# Protein content of interscapular brown adipose tissue from chow-fed C57BL/6J mice (1 to 540 of 4322)

Interscapular brown adipose tissue was taken from adult male C57BL/6J mice kept on a normal chow diet and analysed by label-free proteomics. Brown fat burns fatty acids in its many mitochondria to produce heat, and it relies on uncoupling protein 1 (UCP1) to dissipate the proton gradient instead of making ATP. These mice served as lean controls in a study of diet-induced obesity.

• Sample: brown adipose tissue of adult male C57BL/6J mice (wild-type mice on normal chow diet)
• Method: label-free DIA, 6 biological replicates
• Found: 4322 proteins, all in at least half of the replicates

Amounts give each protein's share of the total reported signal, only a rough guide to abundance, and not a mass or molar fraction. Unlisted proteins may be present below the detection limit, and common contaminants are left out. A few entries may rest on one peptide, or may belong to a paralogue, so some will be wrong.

rank	gene	amount (%)
1	Hbb-b1	5.9
2	Alb	2.3
3	Aco2	2.3
4	Acaa2	1.7
5	Ca3	1.6
6	Etfb	1.4
7	Etfa	1.4
8	Mdh2	1.4
9	Gapdh	1.2
10	H4c1	1.1
11	Acadm	0.97
12	Hadh	0.94
13	Cs	0.93
14	Acadl	0.91
15	Idh3a	0.78
16	Gpd1	0.78
17	Sucla2	0.75
18	Serpina1d	0.71
19	Dlst	0.7
20	Eno1	0.67
21	Fasn	0.65
22	Aldoa	0.64
23	Ucp1	0.62
24	Pdha1	0.6
25	Hadhb	0.59
26	Pkm	0.59
27	Decr1	0.59
28	Eci1	0.58
29	Ogdh	0.57
30	Actg1	0.54
31	Ldha	0.53
32	Acads	0.52
33	Echs1	0.52
34	Pdhb	0.51
35	Cox5b	0.48
36	Uqcrc1	0.45
37	Hadha	0.42
38	Hspa9	0.42
39	Gpd2	0.42
40	Acadvl	0.41
41	Hspe1	0.4
42	Mdh1	0.39
43	Acat1	0.39
44	Fh	0.38
45	Atp5f1a	0.35
46	Vim	0.35
47	Acta1	0.34
48	Acsl1	0.33
49	Tpm1	0.33
50	Pgk1	0.33
51	Aldh6a1	0.32
52	Ndufa4	0.32
53	Ppia	0.32
54	Hba	0.32
55	Asb6	0.31
56	Cox6b1	0.3
57	Sdha	0.3
58	Eef1a1	0.3
59	Aldh2	0.28
60	Atp5f1b	0.28
61	Ces1d	0.28
62	Idh2	0.27
63	Fabp3	0.27
64	Mtco2	0.27
65	Uqcrc2	0.27
66	Pvalb	0.26
67	Tufm	0.26
68	Sod1	0.26
69	Pygm	0.25
70	Pc	0.25
71	Glul	0.25
72	Hspa8	0.24
73	Hspd1	0.23
74	Hsp90ab1	0.23
75	Cycs	0.23
76	Anxa5	0.22
77	Myh6	0.22
78	Tkt	0.21
79	Casq1	0.21
80	Ndufb11	0.21
81	Sod2	0.2
82	Pcca	0.2
83	Ak2	0.2
84	Sdhb	0.2
85	Pgam2	0.19
86	Cd36	0.19
87	Uqcrfs1	0.19
88	Cox4i1	0.19
89	Myh1	0.19
90	Acly	0.19
91	Ndufb8	0.18
92	Myh7	0.18
93	Rab1b	0.18
94	Prdx3	0.18
95	Cpt1b	0.18
96	Tpi1	0.18
97	Ldhb	0.18
98	Apoa1	0.18
99	Slc25a20	0.17
100	Phb1	0.17
101	Immt	0.17
102	Ndufs1	0.16
103	Gna13	0.16
104	Ndufv1	0.16
105	Cox7a1	0.15
106	Mtch2	0.15
107	Slc25a4	0.15
108	Cav1	0.15
109	Slc25a5	0.15
110	Ywhag	0.15
111	Tubb4b	0.15
112	Lum	0.15
113	Suclg1	0.14
114	Prdx1	0.14
115	H1-2/H1-3	0.14
116	H1-4	0.14
117	Prdx5	0.14
118	Pgam1	0.14
119	Coq9	0.14
120	Acaca	0.14
121	Cox6c	0.14
122	Cavin1	0.14
123	Cyc1	0.14
124	Auh	0.13
125	Lipe	0.13
126	Tf	0.13
127	Myh8	0.13
128	H2az1/H2az2	0.13
129	Ndufs3	0.13
130	Dlat	0.13
131	Bsg	0.13
132	Etfdh	0.13
133	Ndufs2	0.12
134	Plin1	0.12
135	Taldo1	0.12
136	Ndufv2	0.12
137	Ndufa13	0.12
138	Uqcrb	0.12
139	Vdac2	0.12
140	Serpina3k	0.12
141	Nme2	0.11
142	Ivd	0.11
143	Hnrnpa2b1	0.11
144	Ndufa10	0.11
145	Crat	0.11
146	Txn	0.11
147	Serpina1a/Serpina1c	0.11
148	Ndufb3	0.1
149	Anxa2	0.1
150	Idh3g	0.1
151	Hsd17b10	0.1
152	Prdx6	0.1
153	Eno3	0.1
154	Tpm2	0.1
155	Cox7c	0.1
156	Cpt2	0.099
157	Ctsb	0.099
158	Ehd2	0.098
159	Gnb2	0.098
160	Ak1	0.096
161	Coq8a	0.094
162	Glud1	0.094
163	Ywhaq	0.094
164	Dld	0.092
165	Ndufa9	0.092
166	Myl3	0.092
167	Clybl	0.091
168	Pfn1	0.091
169	Ndufs8	0.09
170	Ndufb5	0.089
171	Pgm1	0.089
172	Idh1	0.087
173	Ctsd	0.087
174	Fabp4	0.087
175	Dcn	0.086
176	Eci2	0.086
177	Gstz1	0.085
178	Hsd17b8	0.082
179	Cisd1	0.082
180	Ak3	0.081
181	Eef2	0.081
182	Cox7a2	0.08
183	Actn3	0.08
184	Ndufa12	0.08
185	Pzp	0.08
186	Acot2	0.078
187	Hibadh	0.077
188	Samm50	0.077
189	Pgd	0.076
190	Ndufs7	0.076
191	Aoc3	0.075
192	Bckdha	0.075
193	Agpat2	0.074
194	Hspa5	0.073
195	Rab33b	0.073
196	Hk2	0.072
197	Pygl	0.071
198	Naxe	0.071
199	Tnni2	0.07
200	Ndufs4	0.07
201	Actn2	0.07
202	Slc25a3	0.07
203	Vdac3	0.07
204	Ubb/Ubc/Rps27a/…	0.07
205	Psap	0.069
206	Oxct1	0.069
207	Echdc1	0.068
208	Hsd11b1	0.068
209	Gpi	0.067
210	Chchd3	0.067
211	Hpx	0.065
212	Gstm1	0.065
213	Atp5mf	0.065
214	Col1a2	0.065
215	Macrod1	0.065
216	Rhoa	0.064
217	Smarce1	0.064
218	Letmd1	0.063
219	Maob	0.063
220	Bcat2	0.063
221	Hsp90b1	0.062
222	Cyb5b	0.062
223	Eef1d	0.062
224	Myl2	0.062
225	Ppa1	0.061
226	Mccc1	0.061
227	Lmna	0.061
228	Atp1a2	0.061
229	Me1	0.061
230	Aifm1	0.061
231	Rpl27a	0.061
232	Sptan1	0.061
233	Slc25a1	0.061
234	Ndufa3	0.061
235	Suclg2	0.06
236	Vdac1	0.059
237	Dpt	0.059
238	Bckdhb	0.059
239	Ttr	0.059
240	Acadsb	0.059
241	Scp2	0.058
242	Pdia3	0.058
243	Arf3/Arf1/Arf2	0.057
244	Acad10	0.057
245	Hibch	0.057
246	Tnnc2	0.057
247	Atp5f1d	0.057
248	Prdx2	0.056
249	Ywhab	0.056
250	Rplp2	0.056
251	Anxa6	0.056
252	Ptgr2	0.055
253	Fkbp2	0.055
254	Pck1	0.055
255	Apoo	0.054
256	Rap1b	0.054
257	Selenbp1	0.053
258	Pdk2	0.053
259	Fahd2a	0.053
260	Pfkl	0.053
261	Fth1	0.052
262	Gpx4	0.052
263	Arf5	0.052
264	Hjurp	0.052
265	Ywhae	0.052
266	Phb2	0.051
267	Letm1	0.05
268	Atp5pd	0.05
269	Fhl1	0.05
270	Ywhaz	0.05
271	Ndrg2	0.05
272	Mybpc2	0.05
273	Rps4x	0.05
274	Arhgdia	0.049
275	Ephx2	0.048
276	Hspb1	0.048
277	Ca2	0.048
278	Mgll	0.048
279	Mccc2	0.048
280	Dbt	0.048
281	Pccb	0.047
282	Fga	0.047
283	Cavin2	0.047
284	Rps9	0.047
285	Gdi2	0.047
286	Col6a1	0.047
287	Serpina1b	0.046
288	Isoc2a	0.045
289	Mmut	0.045
290	Fbn1	0.045
291	Des	0.045
292	Vcp	0.045
293	Slc16a1	0.045
294	Clptm1	0.045
295	Csad	0.044
296	Agpat3	0.044
297	Myl6	0.044
298	Slc25a11	0.044
299	Coq7	0.044
300	Ndufa5	0.044
301	Gatd3	0.044
302	Mug1	0.043
303	Gsta4	0.043
304	Hint1	0.043
305	Adipoq	0.043
306	Apool	0.043
307	Gsn	0.043
308	Col6a2	0.042
309	Cfl1	0.042
310	Gbe1	0.042
311	Eif4a2	0.041
312	Rpl13	0.041
313	Slc25a35	0.041
314	Msn	0.041
315	Ddt	0.041
316	Rab5c	0.041
317	Cryab	0.041
318	Grhpr	0.041
319	Sptbn1	0.041
320	Col1a1	0.041
321	Tnnt3	0.041
322	Mecr	0.04
323	Eef1a2	0.04
324	Rpl18	0.04
325	Pdhx	0.04
326	Cfl2	0.04
327	Rpl22	0.039
328	Prkar2b	0.039
329	Q91V76	0.039
330	Rpl12	0.039
331	Hspg2	0.039
332	Iars2	0.039
333	Mpc2	0.038
334	Anp32a	0.038
335	Mtnd1	0.038
336	Dhdh	0.038
337	Cltc	0.038
338	Rps18	0.038
339	Prdx4	0.038
340	Ndufa7	0.038
341	Lgals1	0.038
342	Abhd11	0.038
343	Fmo1	0.038
344	Psme1	0.037
345	Rpl11	0.037
346	Apmap	0.037
347	Park7	0.037
348	Pfkm	0.037
349	H1-5	0.037
350	Ftl1	0.037
351	Atp5f1c	0.037
352	Capza2	0.036
353	Col4a2	0.036
354	Hspa4	0.036
355	Akr1b1	0.036
356	Rpl7	0.036
357	Myo1c	0.036
358	Tpm4	0.036
359	Hnrnpa3	0.036
360	Lonp1	0.035
361	Pebp1	0.035
362	Calr	0.035
363	Sar1b	0.035
364	Ddx5	0.035
365	Pgls	0.035
366	Ckb	0.034
367	Rps3	0.034
368	Lypla1	0.034
369	H1-0	0.034
370	Mt-Cyb	0.034
371	Myl6b	0.034
372	Nid1	0.034
373	Gcsh	0.034
374	Carhsp1	0.034
375	Por	0.034
376	Rpl9	0.033
377	Prelp	0.033
378	Aldh9a1	0.033
379	Ehd1	0.033
380	Acot13	0.033
381	Hsp90aa1	0.033
382	G6pdx	0.033
383	Kgd4	0.033
384	Qdpr	0.033
385	Rpsa	0.033
386	Adhfe1	0.033
387	Ahcyl1	0.032
388	Ndufs5	0.032
389	Ndufb4	0.032
390	Nampt	0.032
391	Lrpprc	0.032
392	Ech1	0.031
393	Dbi	0.031
394	Dhrs7b	0.031
395	Ndufs6	0.031
396	Myoz1	0.031
397	Fabp5	0.031
398	Bcap31	0.031
399	Txnrd2	0.031
400	Rack1	0.031
401	Atp5po	0.031
402	Pdk4	0.031
403	Cmpk1	0.03
404	Hes5	0.03
405	Trap1	0.03
406	Nme1	0.03
407	Rab18	0.03
408	Eef1g	0.03
409	Rps16	0.029
410	Rps12	0.029
411	Pcbp1	0.029
412	Slc4a1	0.029
413	Acad9	0.029
414	Ppp2cb/Ppp2ca	0.029
415	Vapb	0.029
416	Add1	0.029
417	Lamc1	0.029
418	Gpx1	0.029
419	Gys1	0.029
420	Cspg4	0.029
421	Cat	0.029
422	Hsdl2	0.029
423	Ckmt2	0.028
424	Acad8	0.028
425	Rab11b	0.028
426	Timm44	0.028
427	Uqcrh	0.028
428	Rpl6	0.028
429	Hnrnpk	0.028
430	Kyat3	0.028
431	Kng1	0.028
432	Gcdh	0.028
433	Chdh	0.028
434	Dnaja3	0.028
435	Ran	0.028
436	Lamb1	0.028
437	Q8VE95	0.028
438	Rtn4ip1	0.028
439	Adh1	0.027
440	Afg3l2	0.027
441	Ssbp1	0.027
442	Plin4	0.027
443	Ces1c	0.027
444	Atp5pb	0.027
445	Rpl26	0.027
446	Mrpl12	0.027
447	Scd1	0.027
448	Bcl2l13	0.027
449	Ndufb9	0.027
450	Dpysl2	0.027
451	Steap4	0.026
452	Dgat1	0.026
453	Taco1	0.026
454	Rps19	0.026
455	Ppp2r1a	0.026
456	Pnp	0.026
457	Fgb	0.026
458	Rab7a	0.026
459	Ugp2	0.026
460	Vwa8	0.026
461	Pygb	0.026
462	Acat2	0.026
463	Gna11	0.026
464	Capzb	0.026
465	St13	0.026
466	Srsf1	0.026
467	Ttn	0.026
468	Rpl14	0.026
469	Acacb	0.026
470	Gsto1	0.026
471	Rps25	0.026
472	Srl	0.026
473	Kdm1a	0.026
474	Actr2	0.026
475	Rmdn1	0.026
476	Pdia6	0.025
477	Mup18/Mup17/Mup6/…	0.025
478	Gnas	0.025
479	Got1	0.025
480	Gstp1	0.025
481	Got2	0.025
482	Cbr1	0.025
483	Cryz	0.025
484	Rps6	0.025
485	Tagln2	0.025
486	Mtx2	0.025
487	Opa1	0.025
488	Rps13	0.024
489	Ganab	0.024
490	Myh9	0.024
491	Akr1a1	0.024
492	Pgrmc2	0.024
493	Serpina1e	0.024
494	Rps8	0.024
495	Lama4	0.024
496	Tagln	0.024
497	Cluh	0.024
498	Grpel1	0.024
499	Hp	0.024
500	Atox1	0.024
501	Mif	0.023
502	Coq6	0.023
503	Elob	0.023
504	Vcl	0.023
505	Srsf3	0.023
506	Npc2	0.023
507	Eif5a	0.023
508	Bgn	0.023
509	Acp1	0.023
510	Eif3e	0.023
511	Capns1	0.023
512	Cyb5r3	0.023
513	Eif4a1	0.023
514	Blvra	0.023
515	Atad3a	0.023
516	Stip1	0.023
517	Wdr1	0.023
518	Dhrs4	0.023
519	Aqp1	0.023
520	Spr	0.023
521	Actn4	0.023
522	Gnb1	0.023
523	Impa1	0.022
524	Myh11	0.022
525	Glrx3	0.022
526	Rps28	0.022
527	Myo5a	0.022
528	Nipsnap2	0.022
529	Vps26a	0.022
530	Hint2	0.022
531	Coq5	0.022
532	Sfxn3	0.022
533	Atp2a2	0.022
534	Apoa4	0.022
535	Fam162a	0.022
536	Oplah	0.022
537	Sri	0.022
538	Hmgcl	0.022
539	Dnm1l	0.022
540	Slc25a42	0.022

Mitochondrial fatty-acid oxidation and citric-acid-cycle enzymes (Acaa2, Etfa/Etfb, Acadm, Acadl, Hadh, Cs, Aco2, Mdh2) dominate the top of the list, alongside the thermogenic protein Ucp1, which fits a tissue specialised for oxidative heat production. Haemoglobin and albumin rank high because the tissue is heavily vascularised and holds blood. The samples are not pure brown fat: skeletal-muscle proteins such as creatine kinase M-type and myosin-4 rank above Ucp1, and smooth-muscle actin ranks near the top, indicating substantial carry-over of adjacent muscle.